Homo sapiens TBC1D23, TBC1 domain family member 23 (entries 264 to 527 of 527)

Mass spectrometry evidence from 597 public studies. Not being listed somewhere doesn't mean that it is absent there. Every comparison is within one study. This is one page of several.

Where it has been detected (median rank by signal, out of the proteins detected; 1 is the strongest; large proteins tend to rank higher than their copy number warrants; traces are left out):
HEK293T cells; no. 3600 of 7000 (22 studies, middle half 3200 to 4100)
pancreas; no. 3500 of 6300 (2 studies, 2900 to 4000)
OPM-2 cells; no. 3900 of 8100 (1 study)
KG-1a cells; no. 3400 of 6000 (1 study)
PL-21 cells; no. 3300 of 5700 (1 study)
exocrine pancreas parenchyma; no. 3400 of 5900 (1 study)
HEK293 Flp-In cells; no. 4000 of 8400 (1 study)
OCI-Ly1 cells; no. 3900 of 7900 (1 study)
pericytes (Homo sapiens with Human immunodeficiency virus 1 with Severe acute respiratory syndrome coronavirus 2); no. 3500 of 6500 (1 study)
AGS cells; no. 3200 of 5300 (3 studies, 2100 to 4100)
embryoid bodies; no. 3000 of 4700 (1 study)
THP-1 cells; no. 3400 of 6100 (6 studies, 2200 to 4100)
OCI-AML5 cells; no. 3400 of 5900 (1 study)
iPSC-derived midbrain progenitor cells; no. 3600 of 6700 (1 study)
pleura; no. 3300 of 5500 (1 study)
HPNE cells; no. 3100 of 4900 (1 study)
JeKo-1 cells; no. 3300 of 5500 (1 study)
COR-L24 cells; no. 4100 of 8500 (1 study)
hepatocytes; no. 3000 of 4500 (3 studies, 2800 to 3300)
dermal lymphatic endothelial cells; no. 3000 of 4600 (1 study)
A549 cells (Homo sapiens with Simian adenovirus Y25 with Severe acute respiratory syndrome coronavirus 2); no. 3600 of 6400 (1 study)
transplanted colon organoids; no. 3000 of 4700 (1 study)
SKM-1 cells; no. 3500 of 6000 (1 study)
N/TERT-1 keratinocytes; no. 3700 of 6900 (1 study)
lung microvascular endothelial cells; no. 3000 of 4600 (1 study)
MV4-11 cells; no. 3800 of 7000 (4 studies, 3500 to 4500)
skeletal muscle; no. 3200 of 5100 (1 study)
pericytes (Homo sapiens with Severe acute respiratory syndrome coronavirus 2); no. 3600 of 6500 (1 study)
mammary xenograft tumor (Homo sapiens with Mus musculus); no. 4100 of 8300 (1 study)
skin; no. 3300 of 5400 (1 study)
gastric cancer cell lines; no. 3900 of 7500 (1 study)
umbilical vein endothelial cells; no. 3600 of 6200 (2 studies, 2700 to 4500)
KG-1 cells; no. 3500 of 6000 (1 study)
synovial fibroblasts; no. 3500 of 6000 (1 study)
ovarian carcinoma; no. 3000 of 4400 (1 study)
iPSC-derived myoblasts; no. 3400 of 5700 (1 study)
KURAMOCHI cells; no. 3200 of 5100 (1 study)
Caco-2 cells; no. 3700 of 6800 (3 studies, 2400 to 3800)
UM-UC-3 cells; no. 3300 of 5200 (1 study)
TT cells; no. 4100 of 8100 (1 study)
iPSC-derived dopaminergic neurons; no. 4300 of 8800 (1 study)
ME-1 cells; no. 3500 of 5800 (1 study)
OVCAR-3 cells; no. 4200 of 8700 (2 studies, 3500 to 5000)
medulloblastoma; no. 4000 of 7700 (2 studies, 3900 to 4100)
medulloblastoma tumor; no. 4200 of 8300 (1 study)
HEK293 cells; no. 3900 of 7100 (25 studies, middle half 3100 to 4300)
NT2-D1 cells; no. 3200 of 4800 (1 study)
NCI-H660 cells; no. 4400 of 9500 (1 study)
NIH:OVCAR-3 cells; no. 3200 of 4900 (1 study)
liver; no. 3400 of 5400 (6 studies, 2300 to 5100)
liver endothelial cells; no. 4200 of 8400 (1 study)
breast tumor; no. 3500 of 5800 (2 studies, 2800 to 4200)
N/TERT keratinocytes; no. 3200 of 4700 (1 study)
jejunal mucosa; no. 3700 of 6400 (1 study)
SET-2 cells; no. 3600 of 5900 (1 study)
DKFZ-BT40 cells; no. 3500 of 5600 (1 study)
proximal tubular epithelial cells; no. 3700 of 6400 (1 study)
leukemic stem/progenitor cells; no. 4100 of 7800 (1 study)
iPSC-derived cortical neurons; no. 3400 of 5500 (2 studies, 2800 to 4100)
LP-1 cells; no. 4200 of 8100 (1 study)
HLE-B3 cells; no. 3200 of 4600 (1 study)
PLB-985 cells; no. 3600 of 5900 (1 study)
SK-N-BE(2) cells (Homo sapiens with Human alphaherpesvirus 3); no. 3500 of 5600 (1 study)
ovarian tumor; no. 4000 of 7300 (3 studies, 3200 to 4300)
HCT116 cells; no. 4000 of 7300 (10 studies, middle half 3300 to 4800)
germinal vesicle oocytes; no. 3700 of 6000 (1 study)
brain; no. 3800 of 6300 (1 study)
SW480 cells; no. 4300 of 8200 (4 studies, 3900 to 5000)
SKOV3-IP1 cells; no. 3800 of 6300 (1 study)
articular chondrocytes; no. 4000 of 7200 (1 study)
bladder cancer cell lines; no. 3300 of 4900 (1 study)
OCI-AML2 cells; no. 3700 of 6100 (1 study)
colon organoids; no. 4100 of 7500 (1 study)
gingival fibroblasts (Homo sapiens with Human alphaherpesvirus 1); no. 3400 of 5200 (1 study)
breast; no. 4100 of 7300 (1 study)
naive T cells; no. 3500 of 5400 (1 study)
LGG275 astrocytoma cells; no. 3500 of 5300 (1 study)
GP2d cells; no. 3800 of 6200 (1 study)
Jurkat cells; no. 4200 of 7500 (5 studies, 3500 to 5800)
SK-OV-3 cells; no. 3400 of 4900 (1 study)
CD34+ hematopoietic stem/progenitor cells; no. 4000 of 7000 (1 study)
endothelial colony forming cells; no. 4400 of 8300 (1 study)
SIG-M5 cells; no. 3700 of 5800 (1 study)
trophoblast stem cells; no. 3500 of 5200 (2 studies, 2900 to 4000)
metastatic pancreatic ductal adenocarcinoma tumor; no. 4000 of 7000 (1 study)
KBM-7 cells; no. 4200 of 7500 (1 study)
SaOS-2 cells; no. 4100 of 7000 (1 study)
MEG-01 cells; no. 4200 of 7300 (2 studies, 3600 to 4700)
kidney tubulointerstitium; no. 4000 of 6800 (1 study)
Ramos cells; no. 4000 of 6700 (2 studies, 3500 to 4500)
RS4;11 cells; no. 3700 of 5800 (1 study)
NB4 cells; no. 3800 of 6000 (1 study)
iPSC-derived neural cells; no. 4400 of 8300 (1 study)
T-ALL cells; no. 4200 of 7500 (1 study)
dermal microvascular endothelial cells; no. 4000 of 6700 (2 studies, 3300 to 4700)
SK-N-BE(2) cells; no. 4000 of 6600 (2 studies, 3600 to 4400)
aortic endothelial cells; no. 4600 of 8600 (1 study)
BE(2)-C cells; no. 4300 of 7400 (1 study)
RKO cells; no. 4100 of 6700 (2 studies)
cardiac endothelial cells; no. 4600 of 8400 (1 study)
cerebral organoids; no. 4300 of 7500 (3 studies, 3600 to 4600)
GSC456 glioblastoma stem cells; no. 4200 of 7000 (1 study)
LS180 cells; no. 5200 of 11000 (1 study)
SD-1 cells; no. 3800 of 5700 (1 study)
cancer cell lines; no. 4100 of 6600 (1 study)
blood outgrowth endothelial cells; no. 4600 of 8300 (1 study)
iPSC-derived cardiac cells; no. 4200 of 6800 (1 study)
lymphoma cell lines; no. 4800 of 9100 (1 study)
VCaP cells; no. 4300 of 7100 (1 study)
left ventricle; no. 4200 of 6700 (2 studies, 4000 to 4300)
lung tumor; no. 4100 of 6600 (3 studies, 2800 to 4500)
mobilized peripheral blood CD34+ cells; no. 4700 of 8300 (1 study)
iPSC-derived neurons; no. 4600 of 8100 (3 studies, 3200 to 4900)
brain endothelial cells; no. 4700 of 8500 (1 study)
MDA-MB-468 cells; no. 4200 of 6700 (3 studies, 2300 to 4300)
Hep3B2.1-7 cells; no. 4200 of 6600 (1 study)
A549-ACE2 cells (Homo sapiens with Severe acute respiratory syndrome-related coronavirus); no. 3900 of 5700 (1 study)
A375R cells; no. 3900 of 5600 (1 study)
kidney endothelial cells; no. 4800 of 8500 (1 study)
Calu-3 cells; no. 4500 of 7400 (2 studies, 4400 to 4500)
vertebra; no. 3900 of 5700 (1 study)
293T cells (Homo sapiens with Severe acute respiratory syndrome coronavirus 2); no. 4600 of 7600 (1 study)
293T cells; no. 4600 of 7600 (1 study)
kidney cortex; no. 4100 of 6200 (1 study)
cultured breast cell line; no. 4400 of 6900 (1 study)
KYSE-270 cells; no. 4800 of 8300 (1 study)
KM12C cells; no. 4300 of 6800 (1 study)
KM12SM cells; no. 4300 of 6700 (1 study)
lung endothelial cells; no. 4900 of 8500 (1 study)
TIG-3 cells; no. 4300 of 6700 (1 study)
EGI-1 cells; no. 4000 of 5800 (1 study)
liver metastasis; no. 4500 of 7000 (1 study)
LNCaP AI cells; no. 4400 of 6700 (1 study)
myocardium; no. 4100 of 6000 (1 study)
jejunal enteroids; no. 4400 of 6700 (1 study)
NCI-H2030 cells; no. 4800 of 7900 (1 study)
prostate cancer cells; no. 5400 of 9600 (1 study)
SU.86.86 cells; no. 4900 of 7900 (1 study)
Ewing sarcoma cells; no. 4700 of 7300 (1 study)
neural stem cells; no. 5300 of 8400 (2 studies, 4400 to 6100)
Huh7 cells (Homo sapiens with Severe acute respiratory syndrome coronavirus 2); no. 5000 of 7600 (1 study)
pancreatic neuroendocrine neoplasm; no. 4800 of 7000 (1 study)
foreskin fibroblasts; no. 4900 of 7200 (1 study)
SNU-C5 cells (Homo sapiens with Escherichia coli); no. 6100 of 9100 (1 study)

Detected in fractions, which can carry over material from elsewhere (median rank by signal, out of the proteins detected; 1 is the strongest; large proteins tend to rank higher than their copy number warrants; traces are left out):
naive pluripotent stem cells, chromatin; no. 990 of 5600 (1 study)
fibroblasts, cytosol; no. 1200 of 6100 (1 study)
fibroblasts, cytosol (Homo sapiens with Murine respirovirus); no. 1200 of 5900 (1 study)
foreskin fibroblasts, cytoplasm; no. 1500 of 5900 (1 study)
angular gyrus, sarkosyl-insoluble fraction; no. 1700 of 7500 (1 study)
fibroblasts, organelles (Homo sapiens with Murine respirovirus); no. 1600 of 6700 (1 study)
fibroblasts, organelles; no. 1700 of 6700 (1 study)
IMR-90 cells, insoluble fraction; no. 1900 of 7300 (1 study)
Huh7 cells, cytoplasm; no. 1700 of 5700 (1 study)
A549 cells, early endosomes (Homo sapiens with Influenza A virus); no. 2100 of 7400 (1 study)
A549 cells, late endosomes (Homo sapiens with Influenza A virus); no. 2200 of 7200 (1 study)

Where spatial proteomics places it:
cytosol; U2OS cells, NCI-H2009 cells, SGBS adipocytes
cytosol, including cytoskeleton; HCC827 cells

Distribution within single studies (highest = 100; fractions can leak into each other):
thyroid cancer cells 100, biliary tract cancer cell lines 90, pleura cancer cell lines 86, kidney cancer cell lines 82, down to autonomic ganglia cancer cell lines 42
BT-20 cells 100, HCC1419 cells 97, MCF7 cells 79, T47D cells 77, down to HCC38 cells 54
MDA-MB-231 cells 100, HCC2157 cells 77, MDA-MB-468 cells 64, MDA-MB-453 cells 64, down to HCC1937 cells 44
liver sinusoidal endothelial cells 100, hepatic stellate cells 33, hepatocytes 23, Kupffer cells 5
foreskin fibroblasts 100, embryonic stem cells 44, embryoid bodies 44
foreskin fibroblasts 100, embryonic stem cells 56, embryoid bodies 48
ML-2 cells 100, OCI-AML3 cells 90, MM6 cells 86, Mono-Mac-6 cells 82, down to HL-60 cells 29
RPMI-7951 cells 100, G-361 cells 91, SK-MEL-3 cells 90, A375 cells 63, down to SK-MEL-1 cells 49
COR-L24 cells 100, TT cells 87, KYSE-270 cells 51, SU.86.86 cells 45
iPSC-derived endothelial cells 100, HUVEC 89, induced pluripotent stem cells 28
CAL-33 cells 100, SK-N-AS cells 71, HEK293T cells 55, Jurkat cells 22
RPE1 cells 100, U2OS cells 71, HEK293T cells 69, HCT116 cells 43
SNU-387 cells 100, SNU-182 cells 44, PH5CH hepatocytes 41, Hep3B cells 39, down to HLF cells 16
BLM cells 100, A431 cells 77, NCI-H1975 cells 67, SK-MEL-147 cells 60, down to Jurkat cells 12
Panc 10.05 cells 100, SW1990 cells 91, PANC-1 cells 90, AsPC-1 cells 83, down to MIA PaCa-2 cells 45
SNU-387 cells 100, SNU-182 cells 43, PH5CH cells 41, Hep3B cells 39, down to HLF cells 16
ES-2 cells 100, CaOV3 cells 62, A2780 cells 34, KURAMOCHI cells 32, down to OVSAHO cells 19
fractions of neural stem cells: cytosol 100, whole 69, nucleus 46

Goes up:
human BT-549 breast cancer cells vs human MCF-10A breast epithelial cells; BT-549 triple-negative breast cancer cells vs non-tumorigenic MCF-10A cells: 1.5× (n=9)
human Calu-3 cells; SARS-CoV-2 infection (24 h) vs mock: 1.3× (n=3)
embryoid bodies differentiated from human hi12 iPSCs vs human hi12 induced pluripotent stem cells; embryoid bodies vs iPSCs: 1.3× (n=3)
human H9 embryonic stem cells grown on Matrigel after passage on mouse feeder fibroblasts; DAP5 shRNA knockdown vs non-targeting shRNA: 1.9× (n=4)
FACS-sorted erythroid cells from in vitro differentiation of human CD34+ hematopoietic stem and progenitor cells; orthochromatic stage vs polychromatophilic stage: 1.5× (n=4)
CD34-positive hematopoietic stem cells from mobilized peripheral blood of healthy donors, expanded in vitro; 14 days on 2D polystyrene vs day 0: 2.4× (n=4)
human HL-60 clone 15 cells; sodium butyrate (0.5 mM, 5 days) vs undifferentiated: 1.8× (n=4)
human HL-60 clone 15 cells; sodium butyrate plus IL-5 (5 days) vs undifferentiated: 2× (n=4)
induced hepatocytes differentiated from human iPSCs in culture vs human induced pluripotent stem cells; induced hepatocytes vs iPSCs, both control: 1.7× (n=5)
H9 human embryonic stem cells differentiating into induced neurons by NGN2 induction; day 1 vs day 0 of neuronal differentiation: 1.4× (n=2)
H9 human embryonic stem cells differentiating into induced neurons by NGN2 induction; day 2 vs day 0 of neuronal differentiation: 1.5× (n=2)
H9 human embryonic stem cells differentiating into induced neurons by NGN2 induction; day 4 vs day 0 of neuronal differentiation: 1.4× (n=2)
H9 human embryonic stem cells differentiating into induced neurons by NGN2 induction; day 12 vs day 0 of neuronal differentiation: 1.4× (n=2)
human H9 embryonic stem cell-derived induced neurons at day 20 of differentiation; ATG12 knockout vs wild type: 1.4× (n=4)
human iPSC-derived endothelial cells vs human induced pluripotent stem cells; iPSC-derived endothelial cells (day 21) vs undifferentiated iPSCs: 3.4× (n=3)
human Ff-I01 iPSCs differentiated into hepatocyte-like cells in 2D culture; day 13 of differentiation vs day 0 iPSCs: 1.4× (n=3)
human Ff-I01 iPSCs differentiated into hepatocyte-like cells in 2D culture; day 17 of differentiation vs day 0 iPSCs: 1.7× (n=2)
human Ff-I01 iPSCs differentiated into hepatocyte-like cells in 2D culture; day 21 of differentiation vs day 0 iPSCs: 2× (n=3)
liver tissue from patients with hepatocellular carcinoma; hepatocellular carcinoma tumor vs adjacent non-tumor tissue: 1.7× (n=124)
human MCF10A cells; TGF-β1 (10 days) vs untreated: 1.5× (n=2)
human MCF-7 breast cancer cells; 3T3-L1A-derived extracellular vesicles (2 µg/ml, 48 h) vs untreated: 1.7× (n=9)
human MDA-MB-231 breast cancer cells vs human MCF-10A breast epithelial cells; MDA-MB-231 triple-negative breast cancer cells vs non-tumorigenic MCF-10A cells: 2.6× (n=9)
primary human monocyte-derived macrophages differentiated in vitro from blood CD14+ monocytes; M2a (M-CSF, then IL-4 and IL-13) vs M1 (GM-CSF, then LPS and IFN-γ): quantified only in M2a (n=4)
human pancreatic ductal adenocarcinoma cells; JWJ-01-306 (5 days) vs DMSO: 1.6× (n=3)
pancreatic cells differentiated in vitro from human embryonic stem cell line HUES8; day 59 duct-like organoids vs day 13 pancreatic progenitors: 1.4× (n=3)
human PaTu-8902 pancreatic cancer cells; 5 uM brequinar (7 days) vs DMSO: 1.4× (n=3)
human PC3 prostate cancer cells vs human RWPE-1 benign prostate epithelial cells; PC3 prostate cancer cells vs benign RWPE-1 cells, both in MEM: 1.8× (n=3)
human ReNcell neural stem cells differentiated into neurons; day 3 vs day 0 of neuronal induction, 2D culture: 1.4× (n=2)
human SW1222 colorectal cancer cells; hypoxia vs normoxia, both at pH 6.4: 1.7× (n=3)
human SW1222 colorectal cancer cells; acidic pH 6.4 vs pH 7.4, both in hypoxia: 1.6× (n=3)
human SW620 colorectal adenocarcinoma cells vs human SW480 colorectal adenocarcinoma cells; SW620 vs SW480 cells: 1.5× (n=3)
human UM-Chor1 chordoma cells expressing Cas9; TBXT-inhibiting DARPin D4 vs control DARPin E3_5, both with non-targeting sgRNA: 1.5× (n=3)
human UM-Chor1 chordoma cells expressing Cas9; TBXT-inhibiting DARPin D4 vs control DARPin E3_5, both with IGFBP3 knockout: 1.5× (n=3)
human WERI-RB1 retinoblastoma cells; etoposide-resistant WERI-ETOR vs parental WERI-RB1: 1.5× (n=5)

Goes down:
human 22Rv1 prostate cancer cells vs human RWPE-1 benign prostate epithelial cells; 22Rv1 prostate cancer cells vs benign RWPE-1 cells, both in MEM: 2.1× (n=3)
human ASC/TERT1 adipose-derived mesenchymal stem cells carrying an empty vector; osteogenic induction for 14 days vs growth medium (day 0), mock control cells: 2.3× (n=3)
human ASC/TERT1 adipose-derived mesenchymal stem cells carrying a control shRNA vector; osteogenic induction for 14 days vs growth medium (day 0), control shRNA cells: 2.2× (n=3)
primary human brain astrocytes cultured from healthy cortical tissue; SARS-CoV-2 infection vs mock: 1.4× (n=3)
primary human brain astrocytes cultured from healthy cortical tissue; HIV-1 and SARS-CoV-2 co-infection vs mock: 1.4× (n=3)
primary B cells isolated from human peripheral blood and cultured; EBV infection (4 days) vs uninfected: 1.8× (n=3)
primary B cells isolated from human peripheral blood and cultured; EBV infection (7 days) vs uninfected: 1.7× (n=3)
primary B cells isolated from human peripheral blood and cultured; EBV infection (14 days) vs uninfected: 1.6× (n=3)
primary B cells isolated from human peripheral blood and cultured; EBV infection (28 days) vs uninfected: 1.7× (n=3)
human EW-1 Ewing sarcoma cells with doxycycline-inducible EWSR1-FLI1 shRNA; doxycycline-induced EWSR1-FLI1 knockdown vs untreated: 1.7× (n=3)
microdissected parenchymal regions of pancreas from pancreatic ductal adenocarcinoma patients; neoplastic parenchyma vs histologically healthy acinar parenchyma: 1.9× (n=9)
human HCT116 cells; indisulam (24 h) vs DMSO: 2.3× (n=6)
human HEK293 Flp-In T-REx cells; ATP5MG-tFT vs ILE-Deg-tFT expression: quantified only in ILE-Deg-tFT (n=4)
human Huh7 hepatoma cells; MERS-CoV infection (24 h) vs mock: 1.5× (n=3)
human induced pluripotent stem cells 201B7 vs human dermal fibroblasts HDF1388 in culture; iPSC 201B7 vs parental dermal fibroblasts: 1.8× (n=3)
human KOLF2.1J iPSCs differentiated into neurons in culture; day 14 of neuronal differentiation vs undifferentiated iPSCs: 2× (n=5)
human KOLF2.1J iPSCs differentiated into neurons in culture; day 21 of neuronal differentiation vs undifferentiated iPSCs: 2.1× (n=5)
human KOLF2.1J iPSCs differentiated into neurons in culture; day 28 of neuronal differentiation vs undifferentiated iPSCs: 2.1× (n=5)
human Ff-I01 iPSCs differentiated into hepatocyte-like cells in 2D culture; day 7 of differentiation vs day 0 iPSCs: 1.6× (n=3)
primary human myotubes differentiated in culture from skeletal muscle myoblasts in serum-free medium; day 10 vs day 1 of differentiation, without IGF1: 1.8× (n=4)
primary human myotubes differentiated in culture from skeletal muscle myoblasts in serum-free medium; day 10 vs day 1 of differentiation, with IGF1: 1.9× (n=4)
human SH-SY5Y neuroblastoma cells; differentiated vs undifferentiated, wild type: 1.8× (n=3)
human SK-ES-1 Ewing sarcoma cells with doxycycline-inducible EWSR1-FLI1 shRNA; doxycycline-induced EWSR1-FLI1 knockdown vs untreated: 1.6× (n=3)
human naive pluripotent stem cells differentiated in 2D culture toward trophectoderm; 2% DMSO vs N2B27 medium without DMSO: 2.3×

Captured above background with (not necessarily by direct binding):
anti-HA immunoprecipitates from human ARPE19 cells with doxycycline-inducible CLN3-HA; CLN3-HA pull-down in complete medium vs control pull-down: quantified only in CLN3 basal (n=3)
anti-HA immunoprecipitates from human ARPE19 cells with doxycycline-inducible CLN3-HA; CLN3-HA pull-down under starvation vs control pull-down: quantified only in CLN3 starved (n=3)
GFP-Trap pull-downs from nuclear-enriched extracts of human HEK293 Flp-In T-REx cells; eGFP-FAN1 pull-down vs parental cells without GFP-FAN1: quantified only in eGFP-FAN1 bait (n=4)
streptavidin pull-downs of biotinylated proteins from human Flp-In T-REx 293 cells expressing TurboID fusions; TurboID-TMEM192 vs cytosolic TurboID-NES, both after starvation and replenishment: 11× (n=3)
Strep affinity pull-downs from human HEK293T cells; TwinStrep-AMPK alpha1 pull-down vs vector control pull-down: 9.2× (n=3)
streptavidin pull-downs from human HEK293T (Flp-In T-REx 293) cells with tetracycline-induced expression of the biotin ligase BirA*, grown with biotin; PSMC2-BirA* pull-down vs BirA* alone: 5.2× (n=4)
streptavidin pull-downs of biotinylated proteins from human MRC-5/hTERT lung fibroblasts expressing TurboID fusions; IFNAR2-TurboID vs Lyn11-GFP-TurboID, both with IFN-α2 for 60 min: quantified only in IFNAR2 60 min (n=3)
streptavidin pull-downs of biotinylated proteins from human MRC-5/hTERT lung fibroblasts expressing TurboID fusions; TYK2-TurboID vs TurboID-GFP-NES, no IFN-α2: 7.3× (n=3)

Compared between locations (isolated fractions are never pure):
Homo sapiens CD4+ T cells; nucleus vs cytosol, resting cells: 2.3× lower (n=3)
Homo sapiens CD4+ T cells; membrane/organelle fraction vs cytosol, resting cells: 1.4× lower (n=3)
Homo sapiens; foreskin fibroblasts vs H9 embryonic stem cells: 2.2× higher (n=3)
Homo sapiens; foreskin fibroblasts vs HS980 embryonic stem cells: 1.8× higher (n=3)
Homo sapiens HEK293F cells; nuclear fraction vs cytoplasmic fraction: 1.8× lower (n=4)
Homo sapiens; HepG2 cells vs PH5CH hepatocytes: 1.5× lower (n=3)
Homo sapiens; HLE cells vs PH5CH hepatocytes: 1.8× lower (n=3)
Homo sapiens; HUVECs vs iPSCs: 2.4× higher (n=3)
Homo sapiens; KURAMOCHI vs CAOV3 cells: 2× lower (n=6)
human neural stem cells; nucleus vs cytosol: 2.2× lower (n=4)

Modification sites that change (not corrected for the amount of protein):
S466 and/or S469 phosphorylation (Q9NUY8): human RPE1 epithelial cells; DYRK1B-SFB overexpression (doxycycline, 36 h) vs DYRK1B control line: 1.7× lower (n=2)
S469 phosphorylation (Q9NUY8): human OVCAR5 ovarian cancer cells; cisplatin for 24 h vs untreated, V5 control cells: 4.3× higher (n=4)
S474 phosphorylation (Q9NUY8): human BL-2 Burkitt lymphoma cells; 30 min anti-IgM stimulation vs unstimulated, both with DMSO solvent: 1.4× lower (n=2)
S474 phosphorylation (Q9NUY8): human MIA PaCa-2 pancreatic cancer cells; MRTX1257 (24 h) vs DMSO: 1.5× lower (n=4)
S474 phosphorylation (Q9NUY8): human RPE1 epithelial cells; DYRK1B-SFB overexpression (doxycycline, 36 h) vs DYRK1B control line: 1.3× lower (n=2)
S474 phosphorylation (Q9NUY8): human pluripotent stem cells differentiating into cerebral organoids; 4 days vs 0 min of differentiation: 1.5× lower (n=4)
S474 phosphorylation (Q9NUY8): human pluripotent stem cells differentiating into cerebral organoids; 8 days vs 0 min of differentiation: 1.5× lower (n=4)
S507 phosphorylation (Q9NUY8): washed blood platelets from healthy adult volunteers; CRP-XL (10 µg/ml, 5 min) vs resting: 2.2× higher (n=5)
S507 phosphorylation (Q9NUY8): human ML-1 cells; 10% serum (10 min) vs untreated: 2× higher (n=4)
S507 phosphorylation (Q9NUY8): human RPE1 epithelial cells; DYRK1B-SFB overexpression (doxycycline, 36 h) vs DYRK1B control line: 1.4× higher (n=2)
T514 phosphorylation (Q9NUY8): human cardiac myocytes (HCM) in culture; 10% serum (10 min) vs untreated: 8.7× higher (n=4)
T514 phosphorylation (Q9NUY8): human ML-1 cells; 10% serum (10 min) vs untreated: 2.3× higher (n=4)
T562 phosphorylation (Q9NUY8): human OVCAR-8 ovarian cancer cells; brigatinib (2.5 µM, 24 h) vs untreated: 1.5× higher (n=3)